**Caffeine**

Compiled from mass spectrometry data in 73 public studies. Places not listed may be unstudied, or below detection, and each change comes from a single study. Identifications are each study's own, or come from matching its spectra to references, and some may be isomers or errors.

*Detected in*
* blood plasma (Homo sapiens); 31 studies
* blood serum (Homo sapiens); 12 studies
* urine (Homo sapiens); 9 studies
* feces (Homo sapiens); 7 studies
* blood (Homo sapiens); 3 studies
* saliva (Homo sapiens); 3 studies
* feces (microbial community with Homo sapiens); 2 studies
* scalp (Homo sapiens); 1 study
* sputum (Homo sapiens); 1 study
* pancreatic cyst fluid (Homo sapiens); 1 study
* liver (Homo sapiens); 1 study
* breast milk (Homo sapiens); 1 study
* jejunum lumen (Homo sapiens); 1 study
* amniotic fluid (Homo sapiens); 1 study
* esophagus (Homo sapiens); 1 study
* red blood cells (Homo sapiens); 1 study
* cerebrospinal fluid (Homo sapiens); 1 study
* vitreous humor (Homo sapiens); 1 study
* clear cell renal cell carcinoma (Homo sapiens); 1 study
* kidney (Homo sapiens); 1 study
* cerebellum (Homo sapiens); 1 study
* small intestine lumen (microbial community with Homo sapiens); 1 study
* stool (microbial community with Homo sapiens); 1 study
* coastal seawater (microbial community); 1 study

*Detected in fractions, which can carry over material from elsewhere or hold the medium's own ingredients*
* reactor water, culture medium (microbial community); 1 study

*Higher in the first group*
* vegan diet vs omnivore diet, in stool of healthy adult volunteers: 31x (n=8)

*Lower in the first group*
* 4-day vegetarian diet vs habitual omnivorous diet, in blood plasma of healthy omnivorous adult women: 4.5x (n=35)
* gallstone disease with Liver-Gallbladder Damp-Heat syndrome vs healthy, in serum of adult humans with gallstone disease vs serum of adult humans: 17x (n=28)
* age 2 months vs birth, in feces of infants and young children: 7.2x (n=40)
* age 6 months vs birth, in feces of infants and young children: 8.2x (n=40)
* age 24 months vs birth, in feces of infants and young children: 5.5x (n=40)
* type 2 diabetes vs healthy controls, in unstimulated whole saliva of adult humans: 3.3x (n=30)
* 4-day vegetarian diet vs habitual omnivorous diet, in urine of healthy omnivorous adult women: 6.1x (n=35)
* last week before death vs more than 12 weeks before death, in urine of patients with lung cancer: 2.4x (n=26)
* 3 weeks before death vs more than 12 weeks before death, in urine of patients with lung cancer: 3.8x (n=12)